**RRAGA (Ras-related GTP-binding protein A), Homo sapiens [Q7L523] (entries 1 to 215 of 430)**

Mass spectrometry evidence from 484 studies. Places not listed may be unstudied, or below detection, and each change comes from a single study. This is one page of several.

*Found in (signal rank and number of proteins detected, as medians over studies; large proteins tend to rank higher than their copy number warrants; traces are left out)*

- monocyte-derived mature dendritic cells (Homo sapiens with Human alphaherpesvirus 2); rank 130 of 3900 (1 study)
- left ventricle myocardium; rank 370 of 2800 (1 study)
- SK-MEL-28 cells; rank 1000 of 11000 (1 study)
- cultured adipocytes; rank 770 of 6000 (1 study)
- germinal vesicle oocytes; rank 780 of 6000 (1 study)
- 2-cell embryo; rank 880 of 6100 (1 study)
- iPSC-derived macrophages; rank 1000 of 5300 (3 studies, 990 to 4500)
- bronchoalveolar lavage fluid; rank 1100 of 4600 (1 study)
- iPSC-derived microglia; rank 1300 of 6500 (3 studies, 780 to 2100)
- NCI-H660 cells; rank 1600 of 9500 (1 study)
- osteoblasts; rank 1500 of 7100 (1 study)
- monocyte-derived macrophages; rank 1400 of 5800 (5 studies, 980 to 2800)
- KURAMOCHI cells; rank 1300 of 5100 (1 study)
- cardiac microtissue; rank 1100 of 3300 (1 study)
- pancreatic islets; rank 1600 of 6900 (1 study)
- CaOV3 cells; rank 1300 of 5000 (1 study)
- valve interstitial cells; rank 1700 of 7600 (1 study)
- BT-549 cells; rank 1400 of 5200 (2 studies, 1300 to 1600)
- temporal cortex; rank 1400 of 4800 (2 studies, 1100 to 1700)
- MFM223 and MDA-MB-231 cells; rank 1700 of 6900 (1 study)
- gastric tumor tissue; rank 800 of 1500 (1 study)
- pleura; rank 1600 of 5500 (1 study)
- JHOC-5 cells; rank 1700 of 6900 (2 studies, 950 to 2500)
- adipocytes; rank 1300 of 3700 (2 studies, 1200 to 1400)
- MEG-01 cells; rank 1800 of 7300 (2 studies, 1400 to 2300)
- OVSAHO cells; rank 1500 of 5000 (1 study)
- limbal epithelial stem cells; rank 1400 of 4100 (1 study)
- white matter; rank 1600 of 5200 (2 studies, 1000 to 2100)
- retinal pigment epithelium; rank 1900 of 7100 (1 study)
- synovial fibroblasts; rank 1700 of 6000 (1 study)
- differentiated neurons; rank 1300 of 3200 (1 study)
- oocytes; rank 980 of 1900 (1 study)
- myospheres; rank 1100 of 2500 (1 study)
- substantia nigra; rank 1600 of 5000 (2 studies, 1000 to 2200)
- myocardium; rank 1800 of 6000 (1 study)
- adrenal gland; rank 1800 of 6300 (3 studies, 1400 to 3000)
- blood neutrophils; rank 1400 of 3800 (9 studies, middle half 1100 to 1700)
- Tig120 fibroblasts; rank 1400 of 3500 (1 study)
- monocyte-derived mature dendritic cells (Homo sapiens with Human alphaherpesvirus 1); rank 1500 of 3900 (1 study)
- endothelial cells; rank 1500 of 4300 (1 study)
- QBI-293 cells; rank 2000 of 7000 (1 study)
- tumor-associated macrophages; rank 1600 of 4700 (2 studies, 1000 to 2300)
- CA1 region of hippocampus; rank 1800 of 5300 (1 study)
- Ewing sarcoma cells; rank 2100 of 7300 (1 study)
- keratinocytes; rank 1600 of 4400 (2 studies, 1300 to 2000)
- gingival fibroblasts (Homo sapiens with Human alphaherpesvirus 1); rank 1800 of 5200 (1 study)
- coronary artery smooth muscle cells; rank 1500 of 3700 (2 studies, 1100 to 1900)
- blastocyst; rank 1900 of 5800 (1 study)
- rectal cancer; rank 1600 of 4000 (1 study)
- brainstem; rank 1600 of 4000 (1 study)
- pancreatic stroma; rank 1800 of 5300 (1 study)
- ES-2 cells; rank 1700 of 4800 (1 study)
- bone marrow mesenchymal stromal cells; rank 1900 of 5800 (1 study)
- MRC-5 cells; rank 1900 of 5900 (1 study)
- IGROV1 cells; rank 1800 of 5200 (1 study)
- mature monocyte-derived dendritic cells; rank 1600 of 3800 (1 study)
- H460 cells; rank 2100 of 6500 (1 study)
- exocrine pancreas; rank 2100 of 6700 (1 study)
- left ventricle; rank 1900 of 5500 (2 studies)
- NIH:OVCAR-3 cells; rank 1800 of 4900 (1 study)
- prostate cancer cells; rank 2500 of 9600 (1 study)
- CD4+ CAR-T cells; rank 1800 of 5100 (1 study)
- LGG275 astrocytoma cells; rank 1900 of 5300 (1 study)
- H441 cells; rank 2300 of 7700 (2 studies, 2100 to 2400)
- SK-MEL-2 cells; rank 2100 of 6600 (1 study)
- mature monocyte-derived dendritic cells (Homo sapiens with human herpesvirus 1); rank 1600 of 3800 (1 study)
- cardiac fibroblasts; rank 1500 of 3200 (2 studies, 1300 to 1600)
- monocyte-derived mature dendritic cells; rank 1600 of 3900 (1 study)
- dermal fibroblasts; rank 2000 of 5900 (5 studies, 620 to 3000)
- olfactory bulb; rank 1500 of 3300 (1 study)
- differentiated neural progenitor cells; rank 2000 of 5900 (1 study)
- perirhinal cortex; rank 1800 of 4900 (1 study)
- entorhinal cortex; rank 1800 of 4800 (1 study)
- CD4+CCR6+ T cells; rank 1900 of 5000 (1 study)
- microglia; rank 2300 of 7200 (1 study)
- iPSC-derived cortical neurons; rank 2000 of 5500 (2 studies, 1700 to 2200)
- 3D bone model; rank 1600 of 3300 (1 study)
- OV81.2 cells; rank 2300 of 7200 (1 study)
- H1299 cells; rank 2400 of 7500 (2 studies, 2000 to 2700)
- CD4+ T cells; rank 2400 of 7700 (2 studies, 2200 to 2600)
- skeletal muscle myotubes; rank 1600 of 3400 (2 studies, 1400 to 1800)
- A375R cells; rank 2100 of 5600 (1 study)
- umbilical vein endothelial cells; rank 2100 of 5900 (3 studies, 1900 to 2800)
- skin; rank 1900 of 5000 (4 studies, 1500 to 2700)
- subcutaneous adipose tissue; rank 1900 of 4800 (2 studies, 1100 to 2700)
- PC-3 cells; rank 2300 of 6900 (5 studies, 1900 to 3300)
- THP-1 macrophages; rank 2000 of 4900 (5 studies, 1500 to 2100)
- skeletal muscle; rank 1700 of 3600 (4 studies, 1600 to 2100)
- ReN-derived astrocytes; rank 1400 of 2300 (1 study)
- skin fibroblasts; rank 1500 of 2900 (3 studies, 1200 to 2900)
- cardiac endothelial cells; rank 2600 of 8400 (1 study)
- heart; rank 1700 of 3500 (2 studies, 1500 to 1800)
- midbrain organoids; rank 2300 of 6300 (1 study)
- lung; rank 2700 of 8800 (3 studies, 1400 to 6400)
- MRC-5 cells (Homo sapiens with Simian adenovirus Y25 with Severe acute respiratory syndrome coronavirus 2); rank 2200 of 5900 (1 study)
- intermediate monocytes; rank 1900 of 4100 (1 study)
- mesenchymal stem cells; rank 2300 of 6300 (3 studies, 980 to 4100)
- induced neurons; rank 2800 of 8700 (2 studies, 2500 to 3100)
- neuroepithelial stem cells; rank 1700 of 3200 (1 study)
- glioma stem cells; rank 2500 of 7000 (3 studies, 2400 to 5200)
- thoracic aorta; rank 2500 of 6800 (1 study)
- kidney tubules; rank 2100 of 5000 (1 study)
- olfactory neuroepithelial cells; rank 1600 of 2900 (1 study)
- bone marrow mesenchymal stem cells; rank 2600 of 7100 (1 study)
- OV231 cells; rank 2600 of 7200 (1 study)
- WI-38 cells; rank 1500 of 2500 (1 study)
- U-87 MG cells; rank 2200 of 5200 (4 studies, 1600 to 2600)
- BE(2)-C cells; rank 2600 of 7400 (1 study)
- HAP1 cells; rank 2600 of 7000 (6 studies, 1600 to 4300)
- cancer-associated fibroblasts; rank 2500 of 6700 (2 studies, 2100 to 3000)
- granulosa cells; rank 2300 of 5700 (1 study)
- HEK293 cells; rank 2600 of 7000 (19 studies, middle half 2500 to 3200)
- interventricular septum; rank 2300 of 5400 (1 study)
- astrocytes; rank 2300 of 5600 (1 study)
- MDA-MB-231 cells; rank 2500 of 6200 (13 studies, middle half 2200 to 3300)
- A549 cells; rank 2700 of 7400 (8 studies, middle half 2300 to 3300)
- induced hepatocytes; rank 2400 of 5900 (1 study)
- anterior lens capsule; rank 2300 of 5500 (1 study)
- brain microvascular endothelial cells; rank 2300 of 5100 (4 studies, 1900 to 4000)
- articular chondrocytes; rank 2700 of 7200 (1 study)
- exocrine pancreas parenchyma; rank 2400 of 5900 (1 study)
- glioblastoma stem cells; rank 1900 of 3400 (1 study)
- carotid atherosclerotic plaque; rank 2100 of 4400 (1 study)
- KM12 cells; rank 2600 of 6700 (1 study)
- CHLA-266 cells; rank 1700 of 2700 (1 study)
- RKO cells; rank 2700 of 7300 (3 studies, 2500 to 3700)
- kidney endothelial cells; rank 3000 of 8500 (1 study)
- Burkitt lymphoma tumor; rank 2200 of 4900 (1 study)
- skin tumor; rank 2600 of 6500 (1 study)
- lentoid bodies; rank 3000 of 8700 (1 study)
- kidney; rank 2100 of 4200 (4 studies, 1600 to 2700)
- HMEC-1 cells; rank 1900 of 3300 (1 study)
- esophagus; rank 2500 of 5900 (2 studies, 2200 to 2800)
- skull; rank 1900 of 3300 (1 study)
- glioblastoma primary cells; rank 1900 of 3200 (1 study)
- cerebellum; rank 2000 of 3800 (2 studies, 1600 to 2500)
- myoblasts; rank 1900 of 3400 (1 study)
- anus; rank 1700 of 2600 (1 study)
- iPSC-derived midbrain progenitor cells; rank 2700 of 6700 (1 study)
- brain; rank 2300 of 4700 (3 studies, 1900 to 2600)
- oral squamous cell carcinoma; rank 2300 of 4600 (1 study)
- frontal cortex; rank 2200 of 4100 (3 studies, 1900 to 2200)
- placenta barrier model; rank 2800 of 7000 (1 study)
- stratum corneum; rank 2000 of 3500 (1 study)
- HEK293T cells; rank 2800 of 7100 (15 studies, middle half 2300 to 3300)
- fibroblasts; rank 3000 of 7600 (1 study)
- KM12C cells; rank 2800 of 6800 (1 study)
- 92-1 cells; rank 1800 of 2900 (1 study)
- lung endothelial cells; rank 3100 of 8500 (1 study)
- UPMD2 cells; rank 1900 of 3200 (1 study)
- MCF10A cells; rank 2900 of 7200 (3 studies, 2400 to 3600)
- ovarian tumor; rank 3300 of 8900 (1 study)
- Capan-2 cells; rank 2400 of 4900 (1 study)
- OECM-1 cells; rank 2800 of 6700 (1 study)
- iPSC-derived midbrain dopaminergic neurons; rank 2900 of 6800 (2 studies, 2300 to 3400)
- NCI-H2030 cells; rank 2700 of 6200 (1 study)
- myotubes; rank 2400 of 4800 (1 study)
- hESC-derived organoids; rank 3000 of 7200 (1 study)
- blood outgrowth endothelial cells; rank 3200 of 8300 (1 study)
- coronary artery endothelial cells; rank 2400 of 4800 (2 studies, 1900 to 2900)
- hippocampus; rank 2400 of 4700 (2 studies, 2000 to 2900)
- RCC4 cells; rank 2800 of 6300 (1 study)
- T47D cells; rank 2800 of 6400 (2 studies, 2300 to 3300)
- brain organoids (Homo sapiens with Oropouche virus); rank 2600 of 5200 (1 study)
- AGS cells; rank 2600 of 5300 (3 studies, 2000 to 3700)
- HPNE cells; rank 2500 of 4900 (1 study)
- synovial membrane; rank 3000 of 7000 (1 study)
- LN-229 cells; rank 1900 of 2900 (1 study)
- TEX cells; rank 2900 of 6800 (1 study)
- liver endothelial cells; rank 3300 of 8400 (1 study)
- DLD-1 cells; rank 3400 of 8900 (3 studies, 2400 to 6600)
- T cells; rank 2300 of 4000 (1 study)
- kidney cortex; rank 2800 of 6200 (1 study)
- mesangial cells; rank 3000 of 6800 (1 study)
- peripheral blood AML blasts; rank 2700 of 5500 (1 study)
- SW480 cells; rank 3100 of 7400 (4 studies, 2100 to 5400)
- astrocytes (Homo sapiens with Severe acute respiratory syndrome coronavirus 2); rank 2700 of 5600 (1 study)
- brain endothelial cells; rank 3400 of 8500 (1 study)
- astrocytes (Homo sapiens with Human immunodeficiency virus 1 with Severe acute respiratory syndrome coronavirus 2); rank 2700 of 5600 (1 study)
- HMy2.C1R cells; rank 3200 of 7700 (1 study)
- iPS cells; rank 2400 of 4300 (1 study)
- lung microvascular endothelial cells; rank 2500 of 4600 (1 study)
- WaGa cells (Homo sapiens with Merkel cell polyomavirus); rank 2400 of 4200 (1 study)
- A549 cells (Homo sapiens with Influenza A virus); rank 3400 of 8800 (2 studies, 2200 to 4600)
- Ramos cells; rank 3000 of 6800 (1 study)
- medulla oblongata; rank 2000 of 2900 (1 study)
- aortic endothelial cells; rank 3400 of 8600 (1 study)
- T-REx-293 cells; rank 3500 of 8900 (1 study)
- intestinal organoid monolayers (Homo sapiens with microbial community); rank 2900 of 6300 (1 study)
- osteosarcoma cells; rank 3100 of 7100 (1 study)
- LNCaP cells; rank 3000 of 6400 (4 studies, 2600 to 4300)
- myoblasts (Homo sapiens with Zika virus); rank 2100 of 3300 (1 study)
- EGI-1 cells; rank 2900 of 5800 (1 study)
- MCF7 cells; rank 3200 of 7200 (7 studies, 670 to 5000)
- SH-SY5Y cells; rank 3300 of 7500 (7 studies, 2400 to 3900)
- GAMG cells; rank 3100 of 7000 (2 studies, 3100 to 3200)
- head and neck squamous cell carcinoma tumor; rank 3600 of 9200 (1 study)
- A375 cells; rank 3000 of 6200 (8 studies, middle half 2800 to 3100)
- cortical organoids; rank 2600 of 4900 (3 studies, 2200 to 3200)
- MAST109 cells; rank 3500 of 8700 (1 study)
- memory T cells; rank 2800 of 5500 (1 study)
- BJ-5ta cells; rank 3100 of 6400 (1 study)
- AC16 cells; rank 3100 of 6500 (2 studies, 2500 to 3600)
- cardiac organoids; rank 3100 of 6600 (1 study)
- peripheral blood leukemia cells; rank 2900 of 5600 (3 studies, 2700 to 3200)
- occipital cortex; rank 2400 of 3800 (1 study)
- AMO-1 cells; rank 2800 of 5300 (1 study)
- Mast97 cells; rank 3600 of 8700 (1 study)
- HPAF-II cells; rank 2700 of 4900 (1 study)
- naive T cells; rank 2900 of 5400 (1 study)
- A2780 cells; rank 3100 of 6300 (2 studies, 2200 to 4000)
- UM-UC-3 cells; rank 2800 of 5200 (1 study)
- pancreatic stellate cells; rank 2500 of 4200 (1 study)
- breast; rank 3300 of 7300 (1 study)
- Merkel cell carcinoma xenograft tumor (Homo sapiens with Mus musculus); rank 4100 of 11000 (1 study)